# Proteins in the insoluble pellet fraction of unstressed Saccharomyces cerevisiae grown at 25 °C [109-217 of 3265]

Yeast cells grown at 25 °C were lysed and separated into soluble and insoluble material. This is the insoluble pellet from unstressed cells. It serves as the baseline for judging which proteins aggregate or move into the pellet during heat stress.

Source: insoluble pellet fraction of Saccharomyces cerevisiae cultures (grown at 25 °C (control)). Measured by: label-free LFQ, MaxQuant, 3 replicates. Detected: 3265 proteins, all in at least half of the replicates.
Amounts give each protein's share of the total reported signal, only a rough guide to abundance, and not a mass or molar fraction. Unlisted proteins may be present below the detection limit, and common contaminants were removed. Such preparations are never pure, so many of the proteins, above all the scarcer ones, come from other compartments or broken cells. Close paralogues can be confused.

| Rank | Gene name | Protein | Amount (ppm) | Known location |
| --- | --- | --- | --- | --- |
| 109 | TPI1 | Triosephosphate isomerase | 1700 |  |
| 110 | MIR1 | Mitochondrial phosphate carrier protein | 1700 | mitochondrion |
| 111 | GPP1 | Glycerol-1-phosphate phosphohydrolase 1 | 1700 | cytoplasm and nucleus |
| 112 | RPG1 | Eukaryotic translation initiation factor 3 subunit A | 1700 | cytoplasm |
| 113 | YDJ1 | Mitochondrial protein import protein MAS5 | 1600 | cytoplasm and perinuclear region |
| 114 | RPL27B/RPL27A | Large ribosomal subunit protein eL27B | 1600 | cytoplasm |
| 115 | RPS7B | Small ribosomal subunit protein eS7B | 1600 | cytoplasm and nucleus |
| 116 | KAR2 | Endoplasmic reticulum chaperone BiP | 1600 | endoplasmic reticulum |
| 117 | SUB2 | ATP-dependent RNA helicase SUB2 | 1600 | nucleus |
| 118 | VPH1 | V-type proton ATPase subunit a, vacuolar isoform | 1600 | vacuole |
| 119 | ZUO1 | Zuotin | 1500 | cytoplasm |
| 120 | RPL32 | Large ribosomal subunit protein eL32 | 1500 | cytoplasm |
| 121 | PIL1 | Sphingolipid long chain base-responsive protein PIL1 | 1500 | lipid droplet |
| 122 | DED1 | ATP-dependent RNA helicase DED1 | 1500 | cytoplasm |
| 123 | ARB1 | ABC transporter ATP-binding protein ARB1 | 1400 | cytoplasm and nucleus |
| 124 | ECM33 | Cell wall protein ECM33 | 1400 | cell membrane and secreted |
| 125 | ADE3 | C-1-tetrahydrofolate synthase, cytoplasmic | 1400 | cytoplasm and nucleus |
| 126 | CDC60 | Leucine--tRNA ligase, cytoplasmic | 1400 | cytoplasm |
| 127 | EFB1 | Elongation factor 1-beta | 1400 |  |
| 128 | CHC1 | Clathrin heavy chain | 1400 | cytoplasmic vesicle membrane and membrane |
| 129 | CLU1 | Clustered mitochondria protein 1 | 1400 | cytoplasm |
| 130 | GSP2 | GTP-binding nuclear protein GSP2/CNR2 | 1400 | nucleus |
| 131 | RPL24A | Large ribosomal subunit protein eL24A | 1400 | cytoplasm |
| 132 | PDR5 | Pleiotropic ABC efflux transporter of multiple drugs | 1400 | cell membrane |
| 133 | BMH1 | Protein BMH1 | 1400 |  |
| 134 | RPS31/RPL40B/RPL40A/… | Ubiquitin-ribosomal protein eS31 fusion protein | 1300 | cytoplasm and nucleus |
| 135 | TCB3 | Tricalbin-3 | 1300 | cell membrane and endoplasmic reticulum |
| 136 | NOP58 | Nucleolar protein 58 | 1300 | nucleus and nucleolus |
| 137 | ERG6 | Sterol 24-C-methyltransferase ERG6 | 1300 | microsome and mitochondrion |
| 138 | ILV5 | Ketol-acid reductoisomerase, mitochondrial | 1300 | mitochondrion |
| 139 | RPL36A/RPL36B | Large ribosomal subunit protein eL36A | 1200 | cytoplasm |
| 140 | PDA1 | Pyruvate dehydrogenase E1 component subunit alpha, mitochondrial | 1200 | mitochondrion |
| 141 | SAM1 | S-adenosylmethionine synthase 1 | 1200 |  |
| 142 | CYS4 | Cystathionine beta-synthase | 1200 |  |
| 143 | HXT7 | High-affinity hexose transporter HXT7 | 1200 | membrane |
| 144 | RPL16A | Large ribosomal subunit protein uL13A | 1200 | cytoplasm |
| 145 | TOM70 | Mitochondrial import receptor subunit TOM70 | 1200 | mitochondrion |
| 146 | RPS10B/RPS10A | Small ribosomal subunit protein eS10B | 1200 | cytoplasm |
| 147 | ILS1 | Isoleucine--tRNA ligase, cytoplasmic | 1100 | cytoplasm |
| 148 | RTN1 | Reticulon-like protein 1 | 1100 | endoplasmic reticulum |
| 149 | SHM2 | Serine hydroxymethyltransferase, cytosolic | 1100 | cytoplasm |
| 150 | HXK2 | Hexokinase-2 | 1100 |  |
| 151 | SNQ2 | Protein SNQ2 | 1100 | membrane |
| 152 | RPP2A | Large ribosomal subunit protein P2A | 1100 | cytoplasm |
| 153 | ERG11 | Lanosterol 14-alpha demethylase CYP51 | 1100 | endoplasmic reticulum |
| 154 | MDN1 | Midasin | 1100 | nucleus and nucleolus |
| 155 | SCS2 | Vesicle-associated membrane protein-associated protein SCS2 | 1100 | endoplasmic reticulum and nucleus |
| 156 | VAS1 | Valine--tRNA ligase, mitochondrial | 1100 | cytoplasm and mitochondrion |
| 157 | SAC1 | Phosphatidylinositol-3-phosphatase SAC1 | 1100 | endoplasmic reticulum and Golgi |
| 158 | NSR1 | Nuclear localization sequence-binding protein | 1100 | nucleus and nucleolus |
| 159 | FAA1 | Long-chain-fatty-acid--CoA ligase 1 | 1100 | lipid droplet and cell membrane |
| 160 | GCD11 | Eukaryotic translation initiation factor 2 subunit gamma | 1100 | cytoplasm and cytosol |
| 161 | RPL43B/RPL43A | Large ribosomal subunit protein eL43B | 1100 | cytoplasm |
| 162 | RPL14A | Large ribosomal subunit protein eL14A | 1100 | cytoplasm |
| 163 | PGI1 | Glucose-6-phosphate isomerase | 1000 | cytoplasm and cytosol |
| 164 | BFR1 | Nuclear segregation protein BFR1 | 1000 |  |
| 165 | SES1 | Serine--tRNA ligase, cytoplasmic | 1000 | cytoplasm and cytosol |
| 166 | TDH2 | Glyceraldehyde-3-phosphate dehydrogenase 2 | 1000 | cytoplasm |
| 167 | RPS23B/RPS23A | Small ribosomal subunit protein uS12B | 1000 | cytoplasm |
| 168 | LAT1 | Dihydrolipoyllysine-residue acetyltransferase component of pyruvate dehydrogenase complex, mitochondrial | 1000 | mitochondrion |
| 169 | RPP1B | Large ribosomal subunit protein P1B | 1000 | cytoplasm |
| 170 | LYS21 | Homocitrate synthase, mitochondrial | 1000 | mitochondrion |
| 171 | HSP104 | Heat shock protein 104 | 990 | cytoplasm and nucleus |
| 172 | SSA1 | Heat shock protein SSA1 | 970 | cytoplasm and secreted |
| 173 | RPL22A | Large ribosomal subunit protein eL22A | 960 | cytoplasm |
| 174 | DBP2 | ATP-dependent RNA helicase DBP2 | 960 | cytoplasm and nucleus |
| 175 | CCT8 | T-complex protein 1 subunit theta | 950 | cytoplasm |
| 176 | TOM40 | Mitochondrial import receptor subunit TOM40 | 950 | mitochondrion |
| 177 | PRT1 | Eukaryotic translation initiation factor 3 subunit B | 950 | cytoplasm |
| 178 | NOG1 | Nucleolar GTP-binding protein 1 | 940 | nucleus and nucleolus |
| 179 | ARO1 | Pentafunctional AROM polypeptide | 940 | cytoplasm |
| 180 | HTA2/HTA1 | Histone H2A.2 | 940 | nucleus and chromosome |
| 181 | RPA190 | DNA-directed RNA polymerase I subunit RPA190 | 930 | nucleus and nucleolus |
| 182 | ERG9 | Squalene synthase ERG9 | 920 | endoplasmic reticulum and microsome |
| 183 | URA7 | CTP synthase 1 | 920 |  |
| 184 | TAT1 | Valine/tyrosine/tryptophan amino-acid permease 1 | 910 | membrane |
| 185 | SUP45 | Eukaryotic peptide chain release factor subunit 1 | 900 | cytoplasm |
| 186 | VPS1 | Vacuolar protein sorting-associated protein 1 | 900 | cytoplasm and cytoskeleton |
| 187 | CDS1 | Phosphatidate cytidylyltransferase | 900 | endoplasmic reticulum and cytoplasmic vesicle |
| 188 | RPS15 | Small ribosomal subunit protein uS19 | 890 | cytoplasm |
| 189 | PSA1 | Mannose-1-phosphate guanyltransferase | 880 | cytoplasm |
| 190 | PDB1 | Pyruvate dehydrogenase E1 component subunit beta, mitochondrial | 880 | mitochondrion |
| 191 | NCP1 | NADPH--cytochrome P450 reductase | 880 | endoplasmic reticulum and mitochondrion |
| 192 | UGP1 | UTP--glucose-1-phosphate uridylyltransferase | 870 |  |
| 193 | RPL16B | Large ribosomal subunit protein uL13B | 870 | cytoplasm |
| 194 | TSA1 | Peroxiredoxin TSA1 | 870 | cytoplasm |
| 195 | NDE1 | External NADH-ubiquinone oxidoreductase 1, mitochondrial | 860 | mitochondrion |
| 196 | VPS13 | Intermembrane lipid transfer protein VPS13 | 860 | endosome membrane and mitochondrion |
| 197 | GUS1 | Glutamate--tRNA ligase, cytoplasmic | 850 | cytoplasm and mitochondrion |
| 198 | GND1 | 6-phosphogluconate dehydrogenase, decarboxylating 1 | 840 | cytoplasm |
| 199 | ADE57 | Bifunctional purine biosynthetic protein ADE5,7 | 830 | cytoplasm |
| 200 | CDC33 | Eukaryotic translation initiation factor 4E | 830 | cytoplasm and nucleus |
| 201 | VMA5 | V-type proton ATPase subunit C | 820 | vacuole |
| 202 | SEC21 | Coatomer subunit gamma | 820 | cytoplasm and Golgi |
| 203 | YHR020W | Putative proline--tRNA ligase YHR020W | 820 |  |
| 204 | TCP1 | T-complex protein 1 subunit alpha | 810 | cytoplasm |
| 205 | GLT1 | Glutamate synthase [NADH] | 800 |  |
| 206 | SEC63 | Protein translocation protein SEC63 | 790 | endoplasmic reticulum and nucleus |
| 207 | SAH1 | Adenosylhomocysteinase | 790 |  |
| 208 | UTP10 | U3 small nucleolar RNA-associated protein 10 | 790 | nucleus and nucleolus |
| 209 | TIF4631 | Eukaryotic initiation factor 4F subunit p150 | 780 | cytoplasm and p-body |
| 210 | TIF5 | Eukaryotic translation initiation factor 5 | 780 |  |
| 211 | COP1 | Coatomer subunit alpha | 770 | cytoplasm and Golgi |
| 212 | DPS1 | Aspartate--tRNA ligase, cytoplasmic | 770 | cytoplasm |
| 213 | RPL6A | Large ribosomal subunit protein eL6A | 770 | cytoplasm |
| 214 | TIF3 | Eukaryotic translation initiation factor 4B | 760 |  |
| 215 | TRP5 | Tryptophan synthase | 760 |  |
| 216 | RPL38 | Large ribosomal subunit protein eL38 | 760 | cytoplasm |
| 217 | GSF2 | Glucose-signaling factor 2 | 760 | endoplasmic reticulum |